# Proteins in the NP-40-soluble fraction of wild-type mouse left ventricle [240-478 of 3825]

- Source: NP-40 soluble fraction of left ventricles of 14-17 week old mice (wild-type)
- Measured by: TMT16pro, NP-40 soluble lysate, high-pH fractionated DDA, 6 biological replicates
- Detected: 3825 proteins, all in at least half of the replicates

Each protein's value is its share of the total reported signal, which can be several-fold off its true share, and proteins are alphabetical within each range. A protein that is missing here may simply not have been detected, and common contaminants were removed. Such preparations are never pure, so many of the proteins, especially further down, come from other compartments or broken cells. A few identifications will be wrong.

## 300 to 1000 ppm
Acad11 (Acyl-CoA dehydrogenase family member 11): known location: peroxisome and mitochondrion; Acad8 (Isobutyryl-CoA dehydrogenase, mitochondrial): known location: mitochondrion; Acad9 (Complex I assembly factor ACAD9, mitochondrial): known location: mitochondrion; Acadsb (Short/branched chain specific acyl-CoA dehydrogenase, mitochondrial): known location: mitochondrion; Aco1 (Cytoplasmic aconitate hydratase): known location: cytoplasm and cytosol; Actr1b (Beta-centractin): known location: cytoplasm and cytoskeleton; Actr3 (Actin-related protein 3): known location: cytoplasm and cytoskeleton; Adh5 (Alcohol dehydrogenase class-3): known location: cytoplasm; Adprhl1 (Inactive ADP-ribosyltransferase ARH2): known location: cytoplasm and myofibril; Afg3l2 (Mitochondrial inner membrane m-AAA protease component AFG3L2): known location: mitochondrion; Afm (Afamin): known location: secreted; Ahcy (Adenosylhomocysteinase): known location: cytoplasm and melanosome; Ak1 (Adenylate kinase isoenzyme 1): known location: cytoplasm.
Aldh2 (Aldehyde dehydrogenase, mitochondrial): known location: mitochondrion; Aldh5a1 (Succinate-semialdehyde dehydrogenase, mitochondrial): known location: mitochondrion; Ank2 (Ankyrin-2): known location: cytoplasm and cytoskeleton; Anxa11 (Annexin A11): known location: cytoplasm and melanosome; Anxa4 (Annexin A4): known location: zymogen granule membrane; Anxa5 (Annexin A5); Ap2b1 (AP-2 complex subunit beta): known location: cell membrane and membrane; Apoa4 (Apolipoprotein A-IV): known location: secreted; Apoc1 (Apolipoprotein C-I): known location: secreted; Apoe (Apolipoprotein E): known location: secreted and extracellular space; Arhgdia (Rho GDP-dissociation inhibitor 1): known location: cytoplasm; Atp1a2 (Sodium/potassium-transporting ATPase subunit alpha-2): known location: membrane and cell membrane; Atp1b1 (Sodium/potassium-transporting ATPase subunit beta-1): known location: cell membrane and apical cell membrane.
Atp5f1e (ATP synthase F(1) complex subunit epsilon, mitochondrial): known location: mitochondrion; Bcam (Basal cell adhesion molecule): known location: cell membrane; Bckdha (2-oxoisovalerate dehydrogenase subunit alpha, mitochondrial): known location: mitochondrion; Bckdk (Branched-chain alpha-ketoacid dehydrogenase kinase): known location: mitochondrion; Bdh1 (D-beta-hydroxybutyrate dehydrogenase, mitochondrial): known location: mitochondrion; C4b (Complement C4-B): known location: secreted and cell surface; Camk2g (Calcium/calmodulin-dependent protein kinase type II subunit gamma): known location: sarcoplasmic reticulum membrane; Cand2 (Cullin-associated NEDD8-dissociated protein 2): known location: nucleus; Canx (Calnexin): known location: endoplasmic reticulum and mitochondrion; Cap1 (Adenylyl cyclase-associated protein 1): known location: cell membrane; Capzb (F-actin-capping protein subunit beta): known location: cytoplasm and cytoskeleton; Cat (Catalase): known location: peroxisome; Cavin1 (Caveolae-associated protein 1): known location: membrane and caveola.
Cavin2 (Caveolae-associated protein 2): known location: cytoplasm and cytosol; Cavin4 (Caveolae-associated protein 4): known location: cytoplasm and myofibril; Cct2 (T-complex protein 1 subunit beta): known location: cytoplasm; Cct3 (T-complex protein 1 subunit gamma): known location: cytoplasm; Cct6a (T-complex protein 1 subunit zeta): known location: cytoplasm; Cd36 (Platelet glycoprotein 4): known location: cell membrane and apical cell membrane; Cfb (Complement factor B): known location: secreted and cell surface; Cfh (Complement factor H): known location: secreted; Clpb (Mitochondrial disaggregase): known location: mitochondrion; Clybl (Citramalyl-CoA lyase, mitochondrial): known location: mitochondrion; Cmya5 (Cardiomyopathy-associated protein 5): known location: nucleus and cytoplasm; Col6a3 (Collagen, type VI, alpha 3); Copa (Coatomer subunit alpha): known location: cytoplasm and Golgi.
Coq6 (Ubiquinone biosynthesis monooxygenase COQ6, mitochondrial): known location: mitochondrion and Golgi; Coq8a (Atypical kinase COQ8A, mitochondrial): known location: mitochondrion; Cox5b (Cytochrome c oxidase subunit 5B, mitochondrial): known location: mitochondrion; Cp (Ceruloplasmin): known location: secreted; Ctsd (Cathepsin D): known location: lysosome and melanosome; Cycs (Cytochrome c, somatic): known location: mitochondrion; Dars1 (Aspartate--tRNA ligase, cytoplasmic): known location: cytoplasm; Dctn1 (Dynactin subunit 1): known location: cytoplasm and cytoskeleton; Ddb1 (DNA damage-binding protein 1): known location: cytoplasm and nucleus; Ddx1 (ATP-dependent RNA helicase DDX1): known location: nucleus and cytoplasm; Ddx3x (ATP-dependent RNA helicase DDX3X): known location: cell membrane and nucleus; Ddx5 (Probable ATP-dependent RNA helicase DDX5): known location: nucleus and nucleolus; Des (Desmin): known location: cytoplasm and myofibril.
Dmd (Dystrophin): known location: cell membrane and sarcolemma; Dnaja2 (DnaJ homolog subfamily A member 2): known location: membrane; Dnaja4 (DnaJ homolog subfamily A member 4): known location: membrane; Dnajb4 (DnaJ homolog subfamily B member 4): known location: cytoplasm and cell membrane; Dsp (Desmoplakin): known location: cell junction and desmosome; Dst (Dystonin): known location: cytoplasm and cytoskeleton; Dysf (Dysferlin): known location: cell membrane and sarcolemma; Eci2 (Enoyl-CoA delta isomerase 2): known location: mitochondrion and peroxisome; Ehd1 (EH domain-containing protein 1): known location: recycling endosome membrane and early endosome membrane; Ehd2 (EH domain-containing protein 2): known location: cell membrane and membrane; Ehd4 (EH domain-containing protein 4): known location: early endosome membrane and recycling endosome membrane; Eif3c (Eukaryotic translation initiation factor 3 subunit C): known location: cytoplasm; Eif3d (Eukaryotic translation initiation factor 3 subunit D): known location: cytoplasm.
Eif4b (Eukaryotic translation initiation factor 4B); Eif4g1 (Eukaryotic translation initiation factor 4 gamma 1): known location: cytoplasm and nucleus; Eml1 (Echinoderm microtubule-associated protein-like 1): known location: cytoplasm and perinuclear region; Ephx2 (Bifunctional epoxide hydrolase 2): known location: cytoplasm and peroxisome; Ezr (Ezrin): known location: apical cell membrane and cell projection; Farsb (Phenylalanine--tRNA ligase beta subunit): known location: cytoplasm; Fermt2 (Fermitin family homolog 2): known location: cytoplasm and cell cortex; Fgg (Fibrinogen gamma chain): known location: secreted; Fkbp3 (Peptidyl-prolyl cis-trans isomerase FKBP3): known location: nucleus; Fkbp4 (Peptidyl-prolyl cis-trans isomerase FKBP4): known location: cytoplasm and cytosol; Fxr1 (RNA-binding protein FXR1): known location: cytoplasm and cytoplasmic ribonucleoprotein granule; Gars1 (Glycine--tRNA ligase): known location: cytoplasm and mitochondrion; Gart (Trifunctional purine biosynthetic protein adenosine-3).
Gatd3 (Glutamine amidotransferase-like class 1 domain-containing protein 3, mitochondrial): known location: mitochondrion; Gdi2 (Rab GDP dissociation inhibitor beta): known location: cytoplasm and membrane; Glg1 (Golgi apparatus protein 1): known location: cell membrane and Golgi; Golga4 (Golgin subfamily A member 4): known location: cytoplasm and Golgi; Gpd1 (Glycerol-3-phosphate dehydrogenase [NAD(+)], cytoplasmic): known location: cytoplasm; Gpd1l (Glycerol-3-phosphate dehydrogenase 1-like protein): known location: cytoplasm; Gstm1 (Glutathione S-transferase Mu 1): known location: cytoplasm; H1-4 (Histone H1.4): known location: nucleus and chromosome; H2bc14 (Histone H2B type 1-M): known location: nucleus and chromosome; Hmgb1 (High mobility group protein B1): known location: nucleus and cytoplasm; Hmgn2 (Non-histone chromosomal protein HMG-17): known location: nucleus and cytoplasm; Hnrnpa2b1 (Heterogeneous nuclear ribonucleoproteins A2/B1): known location: nucleus and nucleoplasm; Hnrnpm (Heterogeneous nuclear ribonucleoprotein M): known location: nucleus.
Hnrnpul2 (Heterogeneous nuclear ribonucleoprotein U-like protein 2): known location: nucleus; Hspa12b (Heat shock 70 kDa protein 12B); Hspa4l (Heat shock 70 kDa protein 4L): known location: cytoplasm and nucleus; Iars2 (Isoleucine--tRNA ligase, mitochondrial): known location: mitochondrion; Ighm (Immunoglobulin heavy constant mu): known location: secreted and cell membrane; Itgb1 (Integrin beta-1): known location: cell membrane and cell projection; Itih2 (Inter-alpha-trypsin inhibitor heavy chain H2): known location: secreted; Itih4 (Inter alpha-trypsin inhibitor, heavy chain 4): known location: secreted; Jph2 (Junctophilin-2): known location: cell membrane and sarcoplasmic reticulum membrane; Kif5b (Kinesin-1 heavy chain): known location: cytoplasm and cytoskeleton; L2hgdh (L-2-hydroxyglutarate dehydrogenase, mitochondrial): known location: mitochondrion; Lamb2 (Laminin subunit beta-2): known location: secreted and extracellular space; Lars1 (Leucine--tRNA ligase, cytoplasmic): known location: cytoplasm.
Letm1 (Mitochondrial proton/calcium exchanger protein): known location: mitochondrion; Lims1 (LIM and senescent cell antigen-like-containing domain protein 1): known location: cell junction and focal adhesion; Lmna (Prelamin-A/C): known location: nucleus and nucleoplasm; Lmo7 (LIM domain only 7); Lpl (Lipoprotein lipase): known location: cell membrane and secreted; Lta4h (Leukotriene A-4 hydrolase): known location: cytoplasm; Macf1 (Microtubule-actin cross-linking factor 1, isoforms 1/2/3/4): known location: cytoplasm and cytoskeleton; Maob (Amine oxidase [flavin-containing] B): known location: mitochondrion; Mapre2 (Microtubule-associated protein RP/EB family member 2): known location: cytoplasm and cytoskeleton; Mars1 (Methionine--tRNA ligase, cytoplasmic): known location: cytoplasm and cytosol; Mccc2 (Methylcrotonoyl-CoA carboxylase beta chain, mitochondrial): known location: mitochondrion; Me3 (NADP-dependent malic enzyme, mitochondrial): known location: mitochondrion; Mmut (Methylmalonyl-CoA mutase, mitochondrial): known location: mitochondrion and cytoplasm.
Mrps9 (Small ribosomal subunit protein uS9m): known location: mitochondrion; Mtm1 (Myotubularin): known location: cytoplasm and cell membrane; Mvp (Major vault protein): known location: cytoplasm and nucleus; Myh7 (Myosin-7): known location: cytoplasm and myofibril; Myh9 (Myosin-9): known location: cytoplasm and cytoskeleton; Mylk3 (Myosin light chain kinase 3): known location: cytoplasm; Myo18a (Unconventional myosin-XVIIIa): known location: Golgi and cytoplasm; Nampt (Nicotinamide phosphoribosyltransferase): known location: nucleus and cytoplasm; Ndrg2 (Protein NDRG2): known location: cytoplasm and perinuclear region; Ndufb10 (NADH dehydrogenase [ubiquinone] 1 beta subcomplex subunit 10): known location: mitochondrion; Nfs1 (Cysteine desulfurase): known location: mitochondrion; Nid1 (Nidogen-1): known location: secreted and extracellular space; Nono (Non-POU domain-containing octamer-binding protein): known location: nucleus and nucleolus.
Npepps (Puromycin-sensitive aminopeptidase): known location: cytoplasm and cytosol; Nrap (Nebulin-related-anchoring protein); Nt5c3a (Cytosolic 5'-nucleotidase 3A): known location: cytoplasm; Osbp (Oxysterol-binding protein 1): known location: cytoplasm and cytosol; Oxnad1 (Oxidoreductase NAD-binding domain-containing protein 1); Pa2g4 (Proliferation-associated protein 2G4): known location: cytoplasm and nucleus; Pacsin2 (Protein kinase C and casein kinase substrate in neurons protein 2): known location: cytoplasm and cytoskeleton; Pafah1b1 (Platelet-activating factor acetylhydrolase IB subunit beta): known location: cytoplasm and cytoskeleton; Palld (Palladin): known location: cytoplasm and cytoskeleton; Pccb (Propionyl-CoA carboxylase beta chain, mitochondrial): known location: mitochondrion; Pdhx (Pyruvate dehydrogenase protein X component, mitochondrial): known location: mitochondrion; Pdia3 (Protein disulfide-isomerase A3): known location: endoplasmic reticulum and melanosome; Pdk1 ([Pyruvate dehydrogenase (acetyl-transferring)] kinase isozyme 1, mitochondrial): known location: mitochondrion.
Pdlim5 (PDZ and LIM domain protein 5): known location: postsynaptic density and presynapse; Pdpr (Pyruvate dehydrogenase phosphatase regulatory subunit, mitochondrial): known location: mitochondrion; Pgm5 (Phosphoglucomutase-like protein 5): known location: cell junction and adherens junction; Pitrm1 (Presequence protease, mitochondrial): known location: mitochondrion; Pmpca (Mitochondrial-processing peptidase subunit alpha): known location: mitochondrion; Ppif (Peptidyl-prolyl cis-trans isomerase F, mitochondrial): known location: mitochondrion; Ppp1r12b (Protein phosphatase 1 regulatory subunit 12B): known location: cytoplasm and cytoskeleton; Ppp2r1a (Serine/threonine-protein phosphatase 2A 65 kDa regulatory subunit A alpha isoform): known location: cytoplasm and nucleus; Prdx3 (Thioredoxin-dependent peroxide reductase, mitochondrial): known location: mitochondrion and cytoplasm; Prkaca (cAMP-dependent protein kinase catalytic subunit alpha): known location: cytoplasm and cell membrane; Prkar1a (cAMP-dependent protein kinase type I-alpha regulatory subunit): known location: cell membrane; Prkar2a (cAMP-dependent protein kinase type II-alpha regulatory subunit): known location: cytoplasm and cell membrane; Psma4 (Proteasome subunit alpha type-4): known location: cytoplasm and nucleus.
Psma6 (Proteasome subunit alpha type-6): known location: cytoplasm and nucleus; Psma7 (Proteasome subunit alpha type-7): known location: cytoplasm and nucleus; Psmc1 (26S proteasome regulatory subunit 4): known location: cytoplasm and nucleus; Psmc2 (26S proteasome regulatory subunit 7): known location: cytoplasm; Psmc5 (26S proteasome regulatory subunit 8): known location: cytoplasm and nucleus; Psmd1 (26S proteasome non-ATPase regulatory subunit 1); Psmd13 (26S proteasome non-ATPase regulatory subunit 13); Psmd2 (26S proteasome non-ATPase regulatory subunit 2); Psmd3 (26S proteasome non-ATPase regulatory subunit 3); Ptgr2 (Prostaglandin reductase 2): known location: cytoplasm; Pura (Transcriptional activator protein Pur-alpha): known location: nucleus; Qars1 (Glutamine--tRNA ligase): known location: cytoplasm and cytosol; Rab10 (Ras-related protein Rab-10): known location: cytoplasmic vesicle membrane and Golgi.
Rab8a (Ras-related protein Rab-8A): known location: cell membrane and Golgi; Rdx (Radixin): known location: cell membrane and cytoplasm; Rock2 (Rho-associated protein kinase 2): known location: cytoplasm and cell membrane; Rpl13a (Large ribosomal subunit protein uL13): known location: cytoplasm; Rpl17 (Large ribosomal subunit protein uL22): known location: cytoplasm; Rpl18a (Large ribosomal subunit protein eL20): known location: cytoplasm; Rpl21 (Large ribosomal subunit protein eL21): known location: cytoplasm and cytosol; Rpl24 (Large ribosomal subunit protein eL24): known location: cytoplasm; Rpl27 (Large ribosomal subunit protein eL27): known location: cytoplasm and cytosol; Rpl3 (Large ribosomal subunit protein uL3): known location: nucleus and nucleolus; Rpl34 (Large ribosomal subunit protein eL34): known location: cytoplasm and cytosol; Rpl35a (Large ribosomal subunit protein eL33): known location: cytoplasm; Rpl36a (Large ribosomal subunit protein eL42): known location: cytoplasm.
Rpl37 (Large ribosomal subunit protein eL37): known location: cytoplasm; Rpl5 (Large ribosomal subunit protein uL18): known location: cytoplasm and nucleus; Rpl7a (Large ribosomal subunit protein eL8): known location: cytoplasm; Rps11 (Small ribosomal subunit protein uS17): known location: cytoplasm and nucleus; Rps13 (Small ribosomal subunit protein uS15): known location: cytoplasm and nucleus; Rps16 (Small ribosomal subunit protein uS9): known location: cytoplasm and nucleus; Rps2 (Small ribosomal subunit protein uS5): known location: cytoplasm and nucleus; Rps5 (Small ribosomal subunit protein uS7): known location: cytoplasm and nucleus; Rps7 (Small ribosomal subunit protein eS7): known location: cytoplasm and cytoskeleton; Rps8 (Small ribosomal subunit protein eS8): known location: cytoplasm and membrane; Rtn4ip1 (NAD(P)H oxidoreductase RTN4IP1, mitochondrial): known location: mitochondrion; Sdr39u1 (Epimerase family protein SDR39U1); Sec31a (Protein transport protein Sec31A): known location: cytoplasm and cytoplasmic vesicle.
Selenbp1 (Methanethiol oxidase): known location: nucleus and cytoplasm; Serbp1 (SERPINE1 mRNA-binding protein 1): known location: cytoplasm and nucleus; Serpina3k (Serine protease inhibitor A3K): known location: secreted; Serpinb6 (Serpin B6): known location: cytoplasm; Serpinc1 (Antithrombin-III): known location: secreted and extracellular space; Serpinh1 (Serpin H1): known location: endoplasmic reticulum; Sfpq (Splicing factor, proline- and glutamine-rich): known location: nucleus and cytoplasm; Shmt2 (Serine hydroxymethyltransferase, mitochondrial): known location: mitochondrion and cytoplasm; Slc25a13 (Electrogenic aspartate/glutamate antiporter SLC25A13, mitochondrial): known location: mitochondrion; Slc8a1 (Sodium/calcium exchanger 1): known location: cell membrane; Smyd1 (Histone-lysine N-methyltransferase Smyd1): known location: cytoplasm and nucleus; Snta1 (Alpha-1-syntrophin): known location: cell membrane and sarcolemma; Spag9 (C-Jun-amino-terminal kinase-interacting protein 4): known location: cytoplasm and perinuclear region.
Spta1 (Spectrin alpha chain, erythrocytic 1): known location: cytoplasm and cytoskeleton; Suclg2 (Succinate--CoA ligase [GDP-forming] subunit beta, mitochondrial): known location: mitochondrion; Svil (Supervillin): known location: cell membrane and cytoplasm; Taldo1 (Transaldolase): known location: nucleus and cytoplasm; Tcp1 (T-complex protein 1 subunit alpha): known location: cytoplasm and cytosol; Tkt (Transketolase); Tns1 (Tensin-1): known location: cell surface and cell junction; Tomm70 (Mitochondrial import receptor subunit TOM70): known location: mitochondrion; Tpi1 (Triosephosphate isomerase): known location: cytoplasm; Tpm3-rs7 (Tropomyosin 3, related sequence 7); Tpm4 (Tropomyosin alpha-4 chain): known location: cytoplasm and cytoskeleton; Twf2 (Twinfilin-2): known location: cytoplasm and cytoskeleton; Txlnb (Beta-taxilin).
Txnrd2 (Thioredoxin reductase 2, mitochondrial): known location: mitochondrion; Usp5 (Ubiquitin carboxyl-terminal hydrolase 5): known location: cytoplasm and stress granule; Utrn (Utrophin); Wfs1 (Wolframin): known location: endoplasmic reticulum and cytoplasmic vesicle; Ywhae (14-3-3 protein epsilon): known location: nucleus and cytoplasm.